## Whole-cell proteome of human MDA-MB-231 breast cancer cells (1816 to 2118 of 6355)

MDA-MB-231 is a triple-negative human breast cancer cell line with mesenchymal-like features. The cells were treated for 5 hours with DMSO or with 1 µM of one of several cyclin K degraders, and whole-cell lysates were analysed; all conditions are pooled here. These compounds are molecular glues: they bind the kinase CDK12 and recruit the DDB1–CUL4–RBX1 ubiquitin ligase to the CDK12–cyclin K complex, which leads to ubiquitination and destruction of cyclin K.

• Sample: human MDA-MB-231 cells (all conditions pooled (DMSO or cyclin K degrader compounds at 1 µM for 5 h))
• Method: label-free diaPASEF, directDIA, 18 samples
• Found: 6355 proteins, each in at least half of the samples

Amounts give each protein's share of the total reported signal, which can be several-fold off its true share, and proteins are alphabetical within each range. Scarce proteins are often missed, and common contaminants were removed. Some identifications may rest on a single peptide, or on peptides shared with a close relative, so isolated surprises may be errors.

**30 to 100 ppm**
Gene,Description
AACS,Acetoacetyl-CoA synthetase
AAMDC,Mth938 domain-containing protein
AARSD1,Alanyl-tRNA editing protein Aarsd1
ABCC1,Multidrug resistance-associated protein 1
ABCF3,ATP-binding cassette sub-family F member 3
ABI1,Abl interactor 1
ACAA2,"3-ketoacyl-CoA thiolase, mitochondrial"
ACBD5,Acyl-CoA-binding domain-containing protein 5
ACO2,"Aconitate hydratase, mitochondrial"
ACSL1,Long-chain-fatty-acid--CoA ligase 1
ACSL5,Long-chain-fatty-acid--CoA ligase 5
ACSS2,"Acetyl-coenzyme A synthetase, cytoplasmic"
ADAM10,Disintegrin and metalloproteinase domain-containing protein 10
AGTRAP,Type-1 angiotensin II receptor-associated protein
ALDH2,"Aldehyde dehydrogenase, mitochondrial"
ALG2,"Alpha-1,3/1,6-mannosyltransferase ALG2"
ANK2,Ankyrin-2
ANKRD13D,Ankyrin repeat domain-containing protein 13D
AP2M1,AP-2 complex subunit mu
ARF5,ADP-ribosylation factor 5
ARL8B,ADP-ribosylation factor-like protein 8B
ATAD3A,ATPase family AAA domain-containing protein 3A
ATRX,Transcriptional regulator ATRX
ATXN2,Ataxin-2
BAG3,BAG family molecular chaperone regulator 3
BCAT1,"Branched-chain-amino-acid aminotransferase, cytosolic"
BCAT2,"Branched-chain-amino-acid aminotransferase, mitochondrial"
BCL2L1,Bcl-2-like protein 1
BICD2,Protein bicaudal D homolog 2
BMP2K,BMP-2-inducible protein kinase
BRD4,Bromodomain-containing protein 4
C11orf54,Ester hydrolase C11orf54
C9orf78,Splicing factor C9orf78
CAMK2D,Calcium/calmodulin-dependent protein kinase type II subunit delta
CBFB,Core-binding factor subunit beta
CCDC6,Coiled-coil domain-containing protein 6
CCDC93,Coiled-coil domain-containing protein 93
CDC27,Cell division cycle protein 27 homolog
CDC42SE2,CDC42 small effector protein 2
CHAMP1,Chromosome alignment-maintaining phosphoprotein 1
CHERP,Calcium homeostasis endoplasmic reticulum protein
CHMP3,Charged multivesicular body protein 3
CKB,Creatine kinase B-type
CLNS1A,Methylosome subunit pICln
CLPTM1,Putative lipid scramblase CLPTM1
CLPX,"ATP-dependent clpX-like chaperone, mitochondrial"
CLTB,Clathrin light chain B
CLUH,Clustered mitochondria protein homolog
CNBP,CCHC-type zinc finger nucleic acid binding protein
CTBP2,C-terminal-binding protein 2
CTSC,Dipeptidyl peptidase 1
CUL1,Cullin-1
CUL5,Cullin-5
DAP3,Small ribosomal subunit protein mS29
DCTN3,Dynactin subunit 3
DCUN1D1,DCN1-like protein 1
DDX27,Probable ATP-dependent RNA helicase DDX27
DFFA,DNA fragmentation factor subunit alpha
DHPS,Deoxyhypusine synthase
DICER1,Endoribonuclease Dicer
DLG1,Disks large homolog 1
DNAJC8,DnaJ homolog subfamily C member 8
DOCK7,Dedicator of cytokinesis protein 7
DPYSL4,Dihydropyrimidinase-related protein 4
DRG2,Developmentally-regulated GTP-binding protein 2
DST,Dystonin
DYNLT1,Dynein light chain Tctex-type 1
ECI1,"Enoyl-CoA delta isomerase 1, mitochondrial"
ECI2,Enoyl-CoA delta isomerase 2
EIF2AK2,"Interferon-induced, double-stranded RNA-activated protein kinase"
EIF2B3,Translation initiation factor eIF2B subunit gamma
EIF2B4,Translation initiation factor eIF2B subunit delta
EIF2B5,Translation initiation factor eIF2B subunit epsilon
ELMO2,Engulfment and cell motility protein 2
EMC2,ER membrane protein complex subunit 2
EMG1,Ribosomal RNA small subunit methyltransferase NEP1
EPS8,Epidermal growth factor receptor kinase substrate 8
ERAP1,Endoplasmic reticulum aminopeptidase 1
ERLIN1,Erlin-1
EXOC2,Exocyst complex component 2
EXOSC4,Exosome complex component RRP41
EXOSC6,Exosome complex component MTR3
FAM98A,Protein FAM98A
FKBP9,Peptidyl-prolyl cis-trans isomerase FKBP9
FNBP1,Formin-binding protein 1
FOXK1,Forkhead box protein K1
GALE,UDP-glucose 4-epimerase
GAPVD1,GTPase-activating protein and VPS9 domain-containing protein 1
GBP2,Guanylate-binding protein 2
GCLC,Glutamate--cysteine ligase catalytic subunit
GFUS,GDP-L-fucose synthase
GLTP,Glycolipid transfer protein
GNA13,Guanine nucleotide-binding protein subunit alpha-13
GNAI3,Guanine nucleotide-binding protein G(i) subunit alpha-3
GNPDA2,Glucosamine-6-phosphate deaminase 2
GRSF1,G-rich sequence factor 1
GSDMD,Gasdermin-D
GSR,"Glutathione reductase, mitochondrial"
GSTM1,Glutathione S-transferase Mu 1
GSTZ1,Maleylacetoacetate isomerase
H2BC1,Histone H2B type 1-A
HAT1,Histone acetyltransferase type B catalytic subunit
HEATR1,HEAT repeat-containing protein 1
HEBP2,Heme-binding protein 2
HERC4,Probable E3 ubiquitin-protein ligase HERC4
HGS,Hepatocyte growth factor-regulated tyrosine kinase substrate
HIBADH,"3-hydroxyisobutyrate dehydrogenase, mitochondrial"
HINT2,Adenosine 5'-monophosphoramidase HINT2
HMGA2,High mobility group protein HMGI-C
HNRNPLL,Heterogeneous nuclear ribonucleoprotein L-like
HP1BP3,Heterochromatin protein 1-binding protein 3
HRAS,GTPase HRas
HTATSF1,17S U2 SnRNP complex component HTATSF1
IFI16,Gamma-interferon-inducible protein 16
IFIT2,Interferon-induced protein with tetratricopeptide repeats 2
IGBP1,Immunoglobulin-binding protein 1
IGF2BP3,Insulin-like growth factor 2 mRNA-binding protein 3
ILK,Scaffold protein ILK
ILVBL,2-hydroxyacyl-CoA lyase 2
IQSEC1,IQ motif and SEC7 domain-containing protein 1
IRF2BPL,Probable E3 ubiquitin-protein ligase IRF2BPL
ITCH,E3 ubiquitin-protein ligase Itchy homolog
KCTD12,BTB/POZ domain-containing protein KCTD12
KIF14,Kinesin-like protein KIF14
KIF2C,Kinesin-like protein KIF2C
KIFBP,KIF-binding protein
KIFC1,Kinesin-like protein KIFC1
LAMTOR1,Ragulator complex protein LAMTOR1
LANCL1,Glutathione S-transferase LANCL1
LIMS1,LIM and senescent cell antigen-like-containing domain protein 1
LMAN1,Protein ERGIC-53
LRPAP1,Alpha-2-macroglobulin receptor-associated protein
LSM14A,Protein LSM14 homolog A
LSM3,U6 snRNA-associated Sm-like protein LSm3
LTV1,Protein LTV1 homolog
LYAR,Cell growth-regulating nucleolar protein
M6PR,Cation-dependent mannose-6-phosphate receptor
MAD1L1,Mitotic spindle assembly checkpoint protein MAD1
MAGT1,Dolichyl-diphosphooligosaccharide--protein glycosyltransferase subunit MAGT1
MAK16,Protein MAK16 homolog
MAP1S,Microtubule-associated protein 1S
MCAM,Cell surface glycoprotein MUC18
MCRIP1,Mapk-regulated corepressor-interacting protein 1
MGST3,"Glutathione S-transferase 3, mitochondrial"
MIA3,Transport and Golgi organization protein 1 homolog
MLF2,Myeloid leukemia factor 2
MMS19,MMS19 nucleotide excision repair protein homolog
MOB1B/MOB1A,MOB kinase activator 1B
MPRIP,Myosin phosphatase Rho-interacting protein
MRPL14,Large ribosomal subunit protein uL14m
MRPS35,Small ribosomal subunit protein mS35
MSH2,DNA mismatch repair protein Msh2
MTA1,Metastasis-associated protein MTA1
MTREX,Exosome RNA helicase MTR4
NCAPH,Condensin complex subunit 2
NDUFA4,Cytochrome c oxidase subunit NDUFA4
NDUFAB1,"Acyl carrier protein, mitochondrial"
NDUFS2,"NADH dehydrogenase [ubiquinone] iron-sulfur protein 2, mitochondrial"
NEK7,Serine/threonine-protein kinase Nek7
NES,Nestin
NFKB1,Nuclear factor NF-kappa-B p105 subunit
NOMO2,BOS complex subunit NOMO2
NOP2,28S rRNA (cytosine(4447)-C(5))-methyltransferase
NPM3,Nucleoplasmin-3
NSDHL,"Sterol-4-alpha-carboxylate 3-dehydrogenase, decarboxylating"
NT5C2,Cytosolic purine 5'-nucleotidase
NUBP2,Cytosolic Fe-S cluster assembly factor NUBP2
NUDCD2,NudC domain-containing protein 2
NUP35,Nucleoporin NUP35
NXN,Nucleoredoxin
OCIAD2,OCIA domain-containing protein 2
OSGEP,tRNA N6-adenosine threonylcarbamoyltransferase
PAF1,RNA polymerase II-associated factor 1 homolog
PAPSS2,Bifunctional 3'-phosphoadenosine 5'-phosphosulfate synthase 2
PCYT1A,Choline-phosphate cytidylyltransferase A
PDHB,"Pyruvate dehydrogenase E1 component subunit beta, mitochondrial"
PDZD11,PDZ domain-containing protein 11
PELP1,"Proline-, glutamic acid- and leucine-rich protein 1"
PGP,Glycerol-3-phosphate phosphatase
PGRMC2,Membrane-associated progesterone receptor component 2
PIH1D1,PIH1 domain-containing protein 1
PITPNA,Phosphatidylinositol transfer protein alpha isoform
PKN2,Serine/threonine-protein kinase N2
PKP4,Plakophilin-4
PLEKHA5,Pleckstrin homology domain-containing family A member 5
PLOD2,"Procollagen-lysine,2-oxoglutarate 5-dioxygenase 2"
PLRG1,Pleiotropic regulator 1
PNPT1,"Polyribonucleotide nucleotidyltransferase 1, mitochondrial"
POGZ,Pogo transposable element with ZNF domain
POLR2C,DNA-directed RNA polymerase II subunit RPB3
PPIL4,Peptidyl-prolyl cis-trans isomerase-like 4
PPP1R18,Phostensin
PPP1R7,Protein phosphatase 1 regulatory subunit 7
PPP4C,Serine/threonine-protein phosphatase 4 catalytic subunit
PPP4R3A,Serine/threonine-protein phosphatase 4 regulatory subunit 3A
PRKACB,cAMP-dependent protein kinase catalytic subunit beta
PRPSAP1,Phosphoribosyl pyrophosphate synthase-associated protein 1
PRRC1,Protein PRRC1
PSIP1,PC4 and SFRS1-interacting protein
PSPH,Phosphoserine phosphatase
PTGES,Prostaglandin E synthase
PTK2,Focal adhesion kinase 1
PTPN12,Tyrosine-protein phosphatase non-receptor type 12
PUS7,Pseudouridylate synthase 7 homolog
PYM1,Partner of Y14 and mago
QDPR,Dihydropteridine reductase
QTRT1,Queuine tRNA-ribosyltransferase catalytic subunit 1
RAB34,Ras-related protein Rab-34
RAB8A,Ras-related protein Rab-8A
RABEP1,Rab GTPase-binding effector protein 1
RAD23A,UV excision repair protein RAD23 homolog A
RAI14,Ankycorbin
RALA,Ras-related protein Ral-A
RASA1,Ras GTPase-activating protein 1
RAVER1,Ribonucleoprotein PTB-binding 1
RB1,Retinoblastoma-associated protein
RBM10,RNA-binding protein 10
RBM22,Pre-mRNA-splicing factor RBM22
RBM42,RNA-binding protein 42
RBMS1,"RNA-binding motif, single-stranded-interacting protein 1"
RDH11,Retinol dehydrogenase 11
RECQL,ATP-dependent DNA helicase Q1
RER1,Protein RER1
RGPD4,RanBP2-like and GRIP domain-containing protein 4
RHOA,Transforming protein RhoA
RHOF,Rho-related GTP-binding protein RhoF
RIC8A,Chaperone Ric-8A
RMDN1,Regulator of microtubule dynamics protein 1
RNF126,E3 ubiquitin-protein ligase RNF126
RNMT,mRNA cap guanine-N(7) methyltransferase
RP2,Protein XRP2
RRP1,Ribosomal RNA processing protein 1 homolog A
RSBN1,Lysine-specific demethylase 9
RSU1,Ras suppressor protein 1
SAMM50,Sorting and assembly machinery component 50 homolog
SAP18,Histone deacetylase complex subunit SAP18
SAR1B,Small COPII coat GTPase SAR1B
SART3,"Spliceosome associated factor 3, U4/U6 recycling protein"
SDSL,Serine dehydratase-like
SEC16A,Protein transport protein Sec16A
SEC23B,Protein transport protein Sec23B
SEC24B,Protein transport protein Sec24B
SEC61B,Protein transport protein Sec61 subunit beta
SEH1L,Nucleoporin SEH1
SEPTIN10,Septin-10
SH3GLB1,Endophilin-B1
SLC25A11,Mitochondrial 2-oxoglutarate/malate carrier protein
SLC30A1,Proton-coupled zinc antiporter SLC30A1
SLC35B2,Adenosine 3'-phospho 5'-phosphosulfate transporter 1
SMARCE1,SWI/SNF-related matrix-associated actin-dependent regulator of chromatin subfamily E member 1
SMTN,Smoothelin
SOAT1,Sterol O-acyltransferase 1
SPTLC1,Serine palmitoyltransferase 1
SRGAP2,SLIT-ROBO Rho GTPase-activating protein 2
SRP19,Signal recognition particle 19 kDa protein
SRRM1,Serine/arginine repetitive matrix protein 1
SRSF11,Serine/arginine-rich splicing factor 11
STK24,Serine/threonine-protein kinase 24
STX5,Syntaxin-5
STXBP2,Syntaxin-binding protein 2
SURF4,Surfeit locus protein 4
SWAP70,Switch-associated protein 70
SZRD1,SUZ RNA-binding domain-containing
TBC1D13,TBC1 domain family member 13
TBCE,Tubulin-specific chaperone E
TBL1XR1,F-box-like/WD repeat-containing protein TBL1XR1
TBL2,Transducin beta-like protein 2
TFAM,"Transcription factor A, mitochondrial"
THOC3,THO complex subunit 3
THOC7,THO complex subunit 7
TJP1,Tight junction protein 1
TLE3,Transducin-like enhancer protein 3
TMED4,Transmembrane emp24 domain-containing protein 4
TMEM263,Transmembrane protein 263
TMEM43,Transmembrane protein 43
TMSB4X,Thymosin beta-4
TOMM20,Mitochondrial import receptor subunit TOM20 homolog
TOMM70,Mitochondrial import receptor subunit TOM70
TP53BP1,TP53-binding protein 1
TRAPPC1,Trafficking protein particle complex subunit 1
TRMT10C,tRNA methyltransferase 10 homolog C
TUBAL3,Tubulin alpha chain-like 3
UBA3,NEDD8-activating enzyme E1 catalytic subunit
UBE2A,Ubiquitin-conjugating enzyme E2 A
UBE2H,Ubiquitin-conjugating enzyme E2 H
UBE2O,(E3-independent) E2 ubiquitin-conjugating enzyme
UBQLN4,Ubiquilin-4
UBXN7,UBX domain-containing protein 7
UMPS,Uridine 5'-monophosphate synthase
UQCRB,Cytochrome b-c1 complex subunit 7
UQCRFS1,"Cytochrome b-c1 complex subunit Rieske, mitochondrial"
UTP15,U3 small nucleolar RNA-associated protein 15 homolog
UTP4,U3 small nucleolar RNA-associated protein 4 homolog
VPS28,Vacuolar protein sorting-associated protein 28 homolog
VPS4B,Vacuolar protein sorting-associated protein 4B
WASHC2A,WASH complex subunit 2A
WDR48,WD repeat-containing protein 48
WRNIP1,ATPase WRNIP1
YKT6,Synaptobrevin homolog YKT6
YTHDF2,YTH domain-containing family protein 2
YTHDF3,YTH domain-containing family protein 3
ZNF428,Zinc finger protein 428
ZW10,Centromere/kinetochore protein zw10 homolog